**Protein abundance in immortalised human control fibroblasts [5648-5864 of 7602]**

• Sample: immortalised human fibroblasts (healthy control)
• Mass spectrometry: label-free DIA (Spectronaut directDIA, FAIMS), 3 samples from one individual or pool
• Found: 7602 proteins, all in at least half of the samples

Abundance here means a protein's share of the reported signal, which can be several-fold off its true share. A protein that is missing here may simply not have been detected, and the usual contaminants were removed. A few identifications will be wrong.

NCOA4 (Nuclear receptor coactivator 4): 5.7 ppm; XIAP (E3 ubiquitin-protein ligase XIAP): 5.7 ppm; UPP1 (Uridine phosphorylase 1): 5.7 ppm; DPCD (Protein DPCD): 5.7 ppm; C5orf22 (UPF0489 protein C5orf22): 5.7 ppm; TMEM68 (DGAT1/2-independent enzyme synthesizing storage lipids): 5.7 ppm; PIGA (Phosphatidylinositol N-acetylglucosaminyltransferase subunit A): 5.7 ppm; C1R (Complement C1r subcomponent): 5.7 ppm; CD274 (Programmed cell death 1 ligand 1): 5.7 ppm; EVI2B (Protein EVI2B): 5.7 ppm; BDP1 (Transcription factor TFIIIB component B'' homolog): 5.6 ppm; ACSS2 (Acetyl-coenzyme A synthetase, cytoplasmic): 5.6 ppm; ARL5B (ADP-ribosylation factor-like protein 5B): 5.6 ppm; PI4KB (Phosphatidylinositol 4-kinase beta): 5.6 ppm; TRIM11 (E3 ubiquitin-protein ligase TRIM11): 5.6 ppm; SLC38A1 (Sodium-coupled neutral amino acid symporter 1): 5.6 ppm; BTBD1 (BTB/POZ domain-containing protein 1): 5.6 ppm; ATF6B (Cyclic AMP-dependent transcription factor ATF-6 beta): 5.6 ppm; GJC1 (Gap junction gamma-1 protein): 5.6 ppm; MAPRE3 (Microtubule-associated protein RP/EB family member 3): 5.6 ppm; UVRAG (UV radiation resistance-associated gene protein): 5.6 ppm; SFRP1 (Secreted frizzled-related protein 1): 5.6 ppm; TADA2B (Transcriptional adapter 2-beta): 5.6 ppm; CASP6 (Caspase-6): 5.6 ppm; SPIRE1 (Protein spire homolog 1): 5.6 ppm; EIF2AK3 (Eukaryotic translation initiation factor 2-alpha kinase 3): 5.6 ppm.
PEX5 (Peroxisomal targeting signal 1 receptor): 5.6 ppm; LEPROT (Leptin receptor gene-related protein): 5.6 ppm; POMGNT2 (Protein O-linked-mannose beta-1,4-N-acetylglucosaminyltransferase 2): 5.6 ppm; CASKIN2 (Caskin-2): 5.6 ppm; PKN3 (Serine/threonine-protein kinase N3): 5.6 ppm; UBR2 (E3 ubiquitin-protein ligase UBR2): 5.6 ppm; ZNF644 (Zinc finger protein 644): 5.6 ppm; ASPM (Abnormal spindle-like microcephaly-associated protein): 5.6 ppm; MMAA (Methylmalonic aciduria type A protein, mitochondrial): 5.6 ppm; ZFP36L2 (mRNA decay activator protein ZFP36L2): 5.6 ppm; KAT14 (Cysteine-rich protein 2-binding protein): 5.6 ppm; LRCH2 (Leucine-rich repeat and calponin homology domain-containing protein 2): 5.6 ppm; PRR14 (Proline-rich protein 14): 5.6 ppm; LTBP1 (Latent-transforming growth factor beta-binding protein 1): 5.6 ppm; KMT2D (Histone-lysine N-methyltransferase 2D): 5.6 ppm; EPB41L1 (Band 4.1-like protein 1): 5.6 ppm; CMC1 (COX assembly mitochondrial protein homolog): 5.5 ppm; MIB1 (E3 ubiquitin-protein ligase MIB1): 5.5 ppm; SNX29 (Sorting nexin-29): 5.5 ppm; JUP (Junction plakoglobin): 5.5 ppm; ARFRP1 (ADP-ribosylation factor-related protein 1): 5.5 ppm; TACC2 (Transforming acidic coiled-coil-containing protein 2): 5.5 ppm; AAMDC (Mth938 domain-containing protein): 5.5 ppm; APBB1IP (Amyloid beta A4 precursor protein-binding family B member 1-interacting protein): 5.5 ppm; DENND4C (DENN domain-containing protein 4C): 5.5 ppm; ASXL2 (Putative Polycomb group protein ASXL2): 5.5 ppm.
RNASEH2B (Ribonuclease H2 subunit B): 5.5 ppm; SLC30A6 (Zinc transporter 6): 5.5 ppm; LRRC42 (Leucine-rich repeat-containing protein 42): 5.5 ppm; IFI30 (Gamma-interferon-inducible lysosomal thiol reductase): 5.5 ppm; TAF6L (TAF6-like RNA polymerase II p300/CBP-associated factor-associated factor 65 kDa subunit 6L): 5.5 ppm; AFG1L (AFG1-like ATPase): 5.5 ppm; FBXL20 (F-box/LRR-repeat protein 20): 5.5 ppm; CNOT4 (CCR4-NOT transcription complex subunit 4): 5.5 ppm; ZNF592 (Zinc finger protein 592): 5.5 ppm; THADA (tRNA (32-2'-O)-methyltransferase regulator THADA): 5.5 ppm; ATP7A (Copper-transporting ATPase 1): 5.5 ppm; CNOT11 (CCR4-NOT transcription complex subunit 11): 5.5 ppm; AVL9 (Late secretory pathway protein AVL9 homolog): 5.5 ppm; DCN (Decorin): 5.5 ppm; COX18 (Cytochrome c oxidase assembly protein COX18, mitochondrial): 5.5 ppm; MRTFA (Myocardin-related transcription factor A): 5.5 ppm; RRN3 (RNA polymerase I-specific transcription initiation factor RRN3): 5.5 ppm; APH1B (Gamma-secretase subunit APH-1B): 5.5 ppm; GPATCH1 (G patch domain-containing protein 1): 5.5 ppm; UNC93B1 (Protein unc-93 homolog B1): 5.5 ppm; GON7 (EKC/KEOPS complex subunit GON7): 5.4 ppm; TNS2 (Tensin-2): 5.4 ppm; UBQLN4 (Ubiquilin-4): 5.4 ppm; DVL3 (Segment polarity protein dishevelled homolog DVL-3): 5.4 ppm; CDK2AP1 (Cyclin-dependent kinase 2-associated protein 1): 5.4 ppm; APOE (Apolipoprotein E): 5.4 ppm.
LYRM2 (LYR motif-containing protein 2): 5.4 ppm; NAF1 (H/ACA ribonucleoprotein complex non-core subunit NAF1): 5.4 ppm; PLEKHO1 (Pleckstrin homology domain-containing family O member 1): 5.4 ppm; GINM1 (Glycoprotein integral membrane protein 1): 5.4 ppm; NGLY1 (Peptide-N(4)-(N-acetyl-beta-glucosaminyl)asparagine amidase): 5.4 ppm; TSC2 (Tuberin): 5.4 ppm; YTHDF1 (YTH domain-containing family protein 1): 5.4 ppm; KDM5C (Lysine-specific demethylase 5C): 5.4 ppm; DEF8 (Differentially expressed in FDCP 8 homolog): 5.4 ppm; ISCA1 (Iron-sulfur cluster assembly 1 homolog, mitochondrial): 5.4 ppm; GPN1 (GPN-loop GTPase 1): 5.4 ppm; ARRB2 (Beta-arrestin-2): 5.4 ppm; GULP1 (PTB domain-containing engulfment adapter protein 1): 5.4 ppm; POMK (Protein O-mannose kinase): 5.4 ppm; ARNT (Aryl hydrocarbon receptor nuclear translocator): 5.4 ppm; UQCC4 (Ubiquinol-cytochrome c reductase complex assembly factor 4): 5.4 ppm; SLC39A1 (Zinc transporter ZIP1): 5.4 ppm; MTMR2 (Phosphatidylinositol-3,5-bisphosphate 3-phosphatase MTMR2): 5.4 ppm; MAFG (Transcription factor MafG): 5.4 ppm; DESI1 (Desumoylating isopeptidase 1): 5.4 ppm; TNFRSF1A (Tumor necrosis factor receptor superfamily member 1A): 5.4 ppm; RPS6KA1 (Ribosomal protein S6 kinase alpha-1): 5.4 ppm; TTC28 (Tetratricopeptide repeat protein 28): 5.4 ppm; AP4S1 (AP-4 complex subunit sigma-1): 5.4 ppm; NRDE2 (Nuclear exosome regulator NRDE2): 5.4 ppm; TENT4B (Terminal nucleotidyltransferase 4B): 5.4 ppm.
DNAJC25 (DnaJ homolog subfamily C member 25): 5.3 ppm; SLX4 (Structure-specific endonuclease subunit SLX4): 5.3 ppm; TULP3 (Tubby-related protein 3): 5.3 ppm; SETX (Probable helicase senataxin): 5.3 ppm; ACBD6 (Acyl-CoA-binding domain-containing protein 6): 5.3 ppm; GNB1L (Guanine nucleotide-binding protein subunit beta-like protein 1): 5.3 ppm; WASF1 (Actin-binding protein WASF1): 5.3 ppm; OBSL1 (Obscurin-like protein 1): 5.3 ppm; ALG14 (UDP-N-acetylglucosamine transferase subunit ALG14): 5.3 ppm; ARL2BP (ADP-ribosylation factor-like protein 2-binding protein): 5.3 ppm; TSPAN6 (Tetraspanin-6): 5.3 ppm; TRIM27 (Zinc finger protein RFP): 5.3 ppm; ZBTB20 (Zinc finger and BTB domain-containing protein 20): 5.3 ppm; ATE1 (Arginyl-tRNA--protein transferase 1): 5.3 ppm; XPR1 (Solute carrier family 53 member 1): 5.3 ppm; DUS2 (tRNA-dihydrouridine(20) synthase [NAD(P)+]-like): 5.3 ppm; MID1 (E3 ubiquitin-protein ligase Midline-1): 5.3 ppm; SPINDOC (Spindlin interactor and repressor of chromatin-binding protein): 5.3 ppm; ZCCHC17 (Zinc finger CCHC domain-containing protein 17): 5.3 ppm; TRPC4 (Short transient receptor potential channel 4): 5.3 ppm; PPP1R37 (Protein phosphatase 1 regulatory subunit 37): 5.3 ppm; KIF7 (Kinesin-like protein KIF7): 5.3 ppm; ACYP1 (Acylphosphatase-1): 5.2 ppm; LIAS (Lipoyl synthase, mitochondrial): 5.2 ppm; PRKRIP1 (PRKR-interacting protein 1): 5.2 ppm; NCOA6 (Nuclear receptor coactivator 6): 5.2 ppm.
MSL3 (MSL complex subunit 3): 5.2 ppm; PGM2L1 (Glucose 1,6-bisphosphate synthase): 5.2 ppm; ANGPTL2 (Angiopoietin-related protein 2): 5.2 ppm; MADD (MAP kinase-activating death domain protein): 5.2 ppm; PNKD (Probable thioesterase PNKD): 5.2 ppm; QPRT (Nicotinate-nucleotide pyrophosphorylase [carboxylating]): 5.2 ppm; CD68 (Macrosialin): 5.2 ppm; PLEKHF2 (Pleckstrin homology domain-containing family F member 2): 5.2 ppm; MTRR (Methionine synthase reductase): 5.2 ppm; ITPK1 (Inositol-tetrakisphosphate 1-kinase): 5.2 ppm; ARPIN (Arpin): 5.2 ppm; TTF1 (Transcription termination factor 1): 5.2 ppm; GGA2 (ADP-ribosylation factor-binding protein GGA2): 5.2 ppm; ST3GAL4 (CMP-N-acetylneuraminate-beta-galactosamide-alpha-2,3-sialyltransferase 4): 5.2 ppm; PDXP (Chronophin): 5.2 ppm; SUFU (Suppressor of fused homolog): 5.2 ppm; NDUFV3 (NADH dehydrogenase [ubiquinone] flavoprotein 3, mitochondrial): 5.2 ppm; TOMM40L (Mitochondrial import receptor subunit TOM40B): 5.2 ppm; PITPNM1 (Membrane-associated phosphatidylinositol transfer protein 1): 5.2 ppm; PLEKHA2 (Pleckstrin homology domain-containing family A member 2): 5.2 ppm; CDK10 (Cyclin-dependent kinase 10): 5.2 ppm; DHRS13 (Dehydrogenase/reductase SDR family member 13): 5.2 ppm; FANCG (Fanconi anemia group G protein): 5.1 ppm; SEC22A (Vesicle-trafficking protein SEC22a): 5.1 ppm; ADAM12 (Disintegrin and metalloproteinase domain-containing protein 12): 5.1 ppm; PHF20L1 (PHD finger protein 20-like protein 1): 5.1 ppm.
KIAA1191 (Putative monooxygenase p33MONOX): 5.1 ppm; UBE2J2 (Ubiquitin-conjugating enzyme E2 J2): 5.1 ppm; SMIM13 (Small integral membrane protein 13): 5.1 ppm; MIGA1 (Mitoguardin 1): 5.1 ppm; TNFAIP1 (BTB/POZ domain-containing adapter for CUL3-mediated RhoA degradation protein 2): 5.1 ppm; PCDHGB5 (Protocadherin gamma-B5): 5.1 ppm; ABL1 (Tyrosine-protein kinase ABL1): 5.1 ppm; GRK2 (Beta-adrenergic receptor kinase 1): 5.1 ppm; NUS1 (Dehydrodolichyl diphosphate synthase complex subunit NUS1): 5.1 ppm; KATNA1 (Katanin p60 ATPase-containing subunit A1): 5.1 ppm; CARMIL1 (F-actin-uncapping protein LRRC16A): 5.1 ppm; RBL1 (Retinoblastoma-like protein 1): 5.1 ppm; ARFGEF2 (Brefeldin A-inhibited guanine nucleotide-exchange protein 2): 5.1 ppm; ZNF768 (Zinc finger protein 768): 5.1 ppm; PWWP2A (PWWP domain-containing protein 2A): 5.1 ppm; DNMT3B (DNA (cytosine-5)-methyltransferase 3B): 5.1 ppm; SNX11 (Sorting nexin-11): 5.1 ppm; ERCC5 (DNA excision repair protein ERCC-5): 5.1 ppm; SLC8A1 (Sodium/calcium exchanger 1): 5.1 ppm; LRBA (Lipopolysaccharide-responsive and beige-like anchor protein): 5.1 ppm; OBI1 (ORC ubiquitin ligase 1): 5.1 ppm; GPS2 (G protein pathway suppressor 2): 5.1 ppm; HAUS1 (HAUS augmin-like complex subunit 1): 5 ppm; PDCD2 (Programmed cell death protein 2): 5 ppm; TMEM39A (Transmembrane protein 39A): 5 ppm; ANKZF1 (tRNA endonuclease ANKZF1): 5 ppm.
LYSMD2 (LysM and putative peptidoglycan-binding domain-containing protein 2): 5 ppm; TMEM168 (Transmembrane protein 168): 5 ppm; STXBP2 (Syntaxin-binding protein 2): 5 ppm; KLHDC4 (Kelch domain-containing protein 4): 5 ppm; NTHL1 (Endonuclease III-like protein 1): 5 ppm; PEX6 (Peroxisomal ATPase PEX6): 5 ppm; SLC35A1 (CMP-sialic acid transporter): 5 ppm; CENPQ (Centromere protein Q): 5 ppm; MICALL2 (MICAL-like protein 2): 5 ppm; HSCB (Iron-sulfur cluster co-chaperone protein HscB): 5 ppm; INO80C (INO80 complex subunit C): 5 ppm; HEATR5A (HEAT repeat-containing protein 5A): 5 ppm; DPH1 (2-(3-amino-3-carboxypropyl)histidine synthase subunit 1): 5 ppm; MANBAL (Protein MANBAL): 5 ppm; CDCA7 (Cell division cycle-associated protein 7): 5 ppm; CCNE2 (G1/S-specific cyclin-E2): 5 ppm; RBM33 (RNA-binding protein 33): 5 ppm; NCR3LG1 (Natural cytotoxicity triggering receptor 3 ligand 1): 5 ppm; GORASP1 (Golgi reassembly-stacking protein 1): 5 ppm; ARHGAP12 (Rho GTPase-activating protein 12): 5 ppm; AIRIM (AFG2-interacting ribosome maturation factor): 5 ppm; C2CD2L (Phospholipid transfer protein C2CD2L): 4.9 ppm; SIKE1 (Suppressor of IKBKE 1): 4.9 ppm; ABHD14B (Putative protein-lysine deacylase ABHD14B): 4.9 ppm; EXOC6 (Exocyst complex component 6): 4.9 ppm; NUFIP1 (FMR1-interacting protein NUFIP1): 4.9 ppm.
CBY1 (Protein chibby homolog 1): 4.9 ppm; TDP1 (Tyrosyl-DNA phosphodiesterase 1): 4.9 ppm; PAXIP1 (PAX-interacting protein 1): 4.9 ppm; CNNM4 (Metal transporter CNNM4): 4.9 ppm; NAV1 (Neuron navigator 1): 4.9 ppm; CCPG1 (Cell cycle progression protein 1): 4.9 ppm; CLK1 (Dual specificity protein kinase CLK1): 4.9 ppm; PITPNA (Phosphatidylinositol transfer protein alpha isoform): 4.9 ppm; GTSE1 (G2 and S phase-expressed protein 1): 4.9 ppm.